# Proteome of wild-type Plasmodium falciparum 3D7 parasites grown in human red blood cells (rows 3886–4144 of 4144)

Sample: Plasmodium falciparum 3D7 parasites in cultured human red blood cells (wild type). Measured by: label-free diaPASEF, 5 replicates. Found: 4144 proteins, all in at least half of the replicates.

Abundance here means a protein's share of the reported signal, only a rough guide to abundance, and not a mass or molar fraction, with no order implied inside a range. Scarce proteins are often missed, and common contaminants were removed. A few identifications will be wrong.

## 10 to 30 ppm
gene	name
CSP	Circumsporozoite protein
FNR	Ferredoxin--NADP reductase, apicoplast
GCbeta	Guanylate cyclase beta
NTH1	Endonuclease III homolog
PDEgamma	Phosphodiesterase
PF3D7_0102700	Merozoite-associated tryptophan-rich antigen
PF3D7_0103600	ATP-dependent RNA helicase, putative
PF3D7_0105100	CHCH domain-containing protein
PF3D7_0205200	MORN repeat protein, putative
PF3D7_0205700.1	RNA-binding protein, putative
PF3D7_0209600	Transporter, putative
PF3D7_0313200	Uncharacterized protein
PF3D7_0313700.1	Fusion protein
PF3D7_0318700	Trophozoite stage antigen
PF3D7_0406600	Uncharacterized protein
PF3D7_0407300	Transcription factor, putative
PF3D7_0408300	Zinc finger Ran-binding domain-containing protein 2
PF3D7_0416600	Prohibitin-like protein PHBL, putative
PF3D7_0418300	Uncharacterized protein
PF3D7_0501400	Interspersed repeat antigen
PF3D7_0502900	Tim10/DDP family zinc finger protein, putative
PF3D7_0508600	Uncharacterized protein
PF3D7_0510000	Uncharacterized protein
PF3D7_0521100	Uncharacterized protein
PF3D7_0521500	Ribosomal large subunit pseudouridylate synthase, putative
PF3D7_0531100	Uncharacterized protein
PF3D7_0603700	Phenylalanyl-tRNA synthetase
PF3D7_0611200	AP2 domain transcription factor, putative
PF3D7_0615300	GPI-anchored wall transfer protein 1, putative
PF3D7_0616700	Ras GTPAse, putative
PF3D7_0620600	Uncharacterized protein
PF3D7_0621700	RAP domain-containing protein
PF3D7_0622900	AP2 domain transcription factor AP2Tel
PF3D7_0624300	CPW-WPC family protein
PF3D7_0624700	N-acetylglucosaminylphosphatidylinositol deacetylase
PF3D7_0625800	Uncharacterized protein
PF3D7_0703700	Uncharacterized protein
PF3D7_0705900	ATP synthase subunit C, putative
PF3D7_0710900	50S ribosomal protein L1, mitochondrial, putative
PF3D7_0711100	Uncharacterized protein
PF3D7_0711200	Uncharacterized protein
PF3D7_0714400	Calmodulin, putative
PF3D7_0721200	Uncharacterized protein
PF3D7_0722900	Uncharacterized protein
PF3D7_0724500	Uncharacterized protein
PF3D7_0725000	Exonuclease 1
PF3D7_0728400.1	FAD assembly factor SdhE
PF3D7_0729600.1	COX assembly mitochondrial protein
PF3D7_0807100	DNA helicase PSH3
PF3D7_0814500	Uncharacterized protein
PF3D7_0823700	Mitochondrial import receptor subunit TOM7, putative
PF3D7_0830300	Sporozoite invasion-associated protein 2
PF3D7_0908100	Apicoplast integral membrane protein, putative
PF3D7_0918200.1	50S ribosomal protein L3, apicoplast, putative
PF3D7_0918700	Uncharacterized protein
PF3D7_0920600	Heptatricopeptide repeat-containing protein
PF3D7_0924500	Uncharacterized protein
PF3D7_0926000	Protein kinase, putative
PF3D7_0933100	Uncharacterized protein
PF3D7_0937000	PRESAN domain-containing protein
PF3D7_1005700	Peptidase, putative
PF3D7_1006000	IMP1-like protein, putative
PF3D7_1025600	Cytochrome c oxidase copper chaperone, putative
PF3D7_1030700	RNA methyltransferase, putative
PF3D7_1030900	Ookinete surface protein P28
PF3D7_1031100	Uncharacterized protein
PF3D7_1031700	Protein phosphatase inhibitor 3
PF3D7_1036000	Merozoite surface protein 11
PF3D7_1036600.1	Uncharacterized protein
PF3D7_1041200	Rifin
PF3D7_1109200	Dynein regulatory complex protein 10
PF3D7_1119100	tRNA (guanine(9)-N(1))-methyltransferase
PF3D7_1125000	Uncharacterized protein
PF3D7_1131200	Uncharacterized protein
PF3D7_1143700	Uncharacterized protein
PF3D7_1144100	Mitochondrial large subunit ribosomal protein, putative
PF3D7_1147800.1	Membrane associated erythrocyte binding-like protein
PF3D7_1201700	Uncharacterized protein
PF3D7_1204200	Uncharacterized protein
PF3D7_1216600	Cell traversal protein for ookinetes and sporozoites
PF3D7_1217400	Uncharacterized protein
PF3D7_1222000	3'-phosphate/5'-hydroxy nucleic acid ligase
PF3D7_1224800	Uncharacterized protein
PF3D7_1232700	Uncharacterized protein
PF3D7_1233800	Uncharacterized protein
PF3D7_1250500	AP complex subunit sigma
PF3D7_1253100	PRESAN domain-containing protein
PF3D7_1302300	Uncharacterized protein
PF3D7_1307600	DNA-directed RNA polymerase subunit alpha, putative
PF3D7_1313600	Clu domain-containing protein
PF3D7_1314800	Ubiquitin-like protein, putative
PF3D7_1315100	Serine/threonine protein kinase PK9
PF3D7_1327500	Uncharacterized protein
PF3D7_1334400	MSP7-like protein
PF3D7_1335600	WD repeat-containing protein
PF3D7_1338400	SprT-like domain-containing protein, putative
PF3D7_1342900	AP2 domain transcription factor, putative
PF3D7_1343500	Uncharacterized protein
PF3D7_1344000	Aminomethyltransferase, putative
PF3D7_1349700	Peptidase, putative
PF3D7_1350000	Uncharacterized protein
PF3D7_1354100	Uncharacterized protein
PF3D7_1357300	Dynein light chain
PF3D7_1363800	Nuclear fusion protein, putative
PF3D7_1364600	Aldehyde reductase, putative
PF3D7_1367900	Uncharacterized protein
PF3D7_1403200	EGF_3 domain-containing protein
PF3D7_1405400	DNA mismatch repair protein, putative
PF3D7_1409100	Aldo-keto reductase, putative
PF3D7_1432000	Syntaxin, Qa-SNARE family
PF3D7_1435700.2	Ataxin-2 like protein, putative
PF3D7_1436400	Uncharacterized protein
PF3D7_1436700	Uncharacterized protein
PF3D7_1441900	RNA polymerase II transcription factor B subunit 5, putative
PF3D7_1449300.1	Transcription factor IIIb subunit, putative
PF3D7_1455600	Ferlin, putative
PF3D7_1471300	RAP protein, putative
PF3D7_1474100	Mitochondrial ribosomal protein L20, putative
PF3D7_1479800	Rifin
PF3D7_API02000	Apicoplast ribosomal protein L14
rpl16	Apicoplast ribosomal protein L16
SufE	Cysteine desulfuration protein SufE
ZIP1	Zinc transporter ZIP1

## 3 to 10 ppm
gene	description
HDP	Heme ligase
MCA1	Metacaspase-1
PF3D7_0101200	Exported protein family 3
PF3D7_0105900	3'-5' exonuclease, putative
PF3D7_0204400	Dynein light chain
PF3D7_0214700	Uncharacterized protein
PF3D7_0301900	Uncharacterized protein
PF3D7_0307600	Uncharacterized protein
PF3D7_0317900	BIR protein
PF3D7_0319800	Uncharacterized protein
PF3D7_0322800	Uncharacterized protein
PF3D7_0408000	Uncharacterized protein
PF3D7_0411000	Uncharacterized protein
PF3D7_0413800	50S ribosomal protein L10, putative
PF3D7_0414400	Uncharacterized protein
PF3D7_0514700	MORN repeat protein, putative
PF3D7_0518100	Protein AMR2
PF3D7_0519000	Histone RNA hairpin-binding protein, putative
PF3D7_0523500	Dynein light chain Tctex-type, putative
PF3D7_0529100	Thioredoxin-like protein, putative
PF3D7_0531300	Uncharacterized protein
PF3D7_0602300	Liver merozoite formation protein, putative
PF3D7_0604100	AP2 domain transcription factor
PF3D7_0605200	Acylphosphatase-like domain-containing protein
PF3D7_0619600	Uncharacterized protein
PF3D7_0623700	RNA helicase
PF3D7_0624100	Uncharacterized protein
PF3D7_0631900	Stevor
PF3D7_0701100	Rifin
PF3D7_0702000	Uncharacterized protein
PF3D7_0707800	RAP protein, putative
PF3D7_0720100	Pre-rRNA-processing protein ESF2, putative
PF3D7_0726100	Uncharacterized protein
PF3D7_0726700	Uncharacterized protein
PF3D7_0800100	Erythrocyte membrane protein 1, PfEMP1
PF3D7_0804300	Zinc finger protein, putative
PF3D7_0805400	N-acetyltransferase, GNAT family, putative
PF3D7_0807400	Coenzyme Q-binding protein COQ10 homolog, mitochondrial
PF3D7_0817000	NEDD8-activating enzyme E1 catalytic subunit
PF3D7_0821900	Uncharacterized protein
PF3D7_0822400	Uncharacterized protein
PF3D7_0825700	Crystalloid-specific PH domain-containing protein, putative
PF3D7_0827100	Translation initiation factor IF-2, putative
PF3D7_0828100	Uncharacterized protein
PF3D7_0828400	Mitochondrial inner membrane protein OXA1, putative
PF3D7_0901300	Rifin
PF3D7_0905500	Uncharacterized protein
PF3D7_0907100	Telomere length regulation protein conserved domain-containing protein
PF3D7_0911400	NAA35-like N-terminal domain-containing protein
PF3D7_0917100	DNA-(apurinic or apyrimidinic site) lyase
PF3D7_0917300	Uncharacterized protein
PF3D7_0921100	Uncharacterized protein
PF3D7_0929300	Uncharacterized protein
PF3D7_0935100	Protein kish
PF3D7_1002300	Uncharacterized protein
PF3D7_1002500	thiol oxidase
PF3D7_1007400	Uncharacterized protein
PF3D7_1010500	Ankyrin-repeat protein, putative
PF3D7_1011300	Protein ARV1, putative
PF3D7_1013800	Uncharacterized protein
PF3D7_1017200	3-hydroxyisobutyryl-CoA hydrolase, mitochondrial
PF3D7_1026300	Uncharacterized protein
PF3D7_1026400	Cell division cycle protein 20 homolog, putative
PF3D7_1028900	Inner membrane complex protein 1m, putative
PF3D7_1029500	Uncharacterized protein
PF3D7_1032000	Ribosome maturation factor RimM, putative
PF3D7_1035800	Uncharacterized protein
PF3D7_1102300	Uncharacterized protein
PF3D7_1104900	Calcium/calmodulin-dependent protein kinase, putative
PF3D7_1108300	4a-hydroxytetrahydrobiopterin dehydratase
PF3D7_1110300	G-patch domain-containing protein
PF3D7_1110800	Calmodulin binding protein
PF3D7_1117600.1	Peptidyl-tRNA hydrolase ICT1
PF3D7_1129500	A/G-specific adenine glycosylase, putative
PF3D7_1135600	Condensin-2 complex subunit D3, putative
PF3D7_1140000	Carbonic anhydrase
PF3D7_1143500	Regulator of chromosome condensation
PF3D7_1145000	Uncharacterized protein
PF3D7_1145200	Serine/threonine protein kinase, putative
PF3D7_1146300	Uncharacterized protein
PF3D7_1200100	Erythrocyte membrane protein 1, PfEMP1
PF3D7_1201300	Liver stage associated protein 1
PF3D7_1201800	Cytochrome c oxidase assembly protein COX19, putative
PF3D7_1202100.1	SRAP domain-containing protein, putative
PF3D7_1204100	Uncharacterized protein
PF3D7_1205200	HAD domain ookinete protein, putative
PF3D7_1209800	ATP synthase mitochondrial F1 complex assembly factor 1, putative
PF3D7_1221500	Heptatricopeptide repeat-containing protein, putative
PF3D7_1228100	Leucine-rich repeat protein
PF3D7_1251100	Uncharacterized protein
PF3D7_1305800	Uncharacterized protein
PF3D7_1310900	Mitochondrial ribosomal protein S15, putative
PF3D7_1312300	Mitochondrial ribosomal protein S35, putative
PF3D7_1312500	Uncharacterized protein
PF3D7_1327900	Uncharacterized protein
PF3D7_1335900	Thrombospondin-related anonymous protein
PF3D7_1336100	Uncharacterized protein
PF3D7_1336300	Uncharacterized protein
PF3D7_1340800	Mitochondrial pyruvate carrier
PF3D7_1341700	Uncharacterized protein
PF3D7_1346900	Uncharacterized protein
PF3D7_1348100	GTPase, putative
PF3D7_1349400	Cytidine and deoxycytidylate deaminase, putative
PF3D7_1349900	Uncharacterized protein
PF3D7_1350300	Uncharacterized protein
PF3D7_1369300	Uncharacterized protein
PF3D7_1403400	NYD-SP28_assoc domain-containing protein
PF3D7_1409700	Uncharacterized protein
PF3D7_1413100	Uncharacterized protein
PF3D7_1417000	Inner membrane complex protein 1l
PF3D7_1427400.2	Uncharacterized protein
PF3D7_1428400	WD and tetratricopeptide repeats protein 1, putative
PF3D7_1430000	Ion transport domain-containing protein
PF3D7_1442800	Elongation factor Ts, mitochondrial
PF3D7_1446100	Uncharacterized protein
PF3D7_1448500	DNMT1-RFD domain-containing protein
PF3D7_1449900	Uncharacterized protein
PF3D7_1450600	S-adenosylmethionine-dependent methyltransferase, putative
PF3D7_1452100	Leucine-rich repeat protein
PF3D7_1452900	Uncharacterized protein
PF3D7_1454600	Mitochondrial ribosomal protein S11, putative
PF3D7_1459100	GTP-binding protein, putative
PF3D7_1463000	Mediator of RNA polymerase II transcription subunit 20, putative
PF3D7_1464300	Uncharacterized protein
PF3D7_1469400	Nucleoside transporter 3, putative
PF3D7_1475700	Tubulin epsilon chain, putative

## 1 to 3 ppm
gene name	description
PF3D7_0105400.1	Uncharacterized protein
PF3D7_0814300	AAA family ATPase, putative
PF3D7_0932500	Palmitoyltransferase
PF3D7_1008200	Endonuclease, putative
PF3D7_1040300	Rifin
PF3D7_1122600	CFAP65-like ninth Ig-like domain-containing protein
PF3D7_1224100	Uncharacterized protein
PF3D7_1244500	Uncharacterized protein
PF3D7_1428700	Heme/steroid binding domain containing protein, putative
PF3D7_1440900	Uncharacterized protein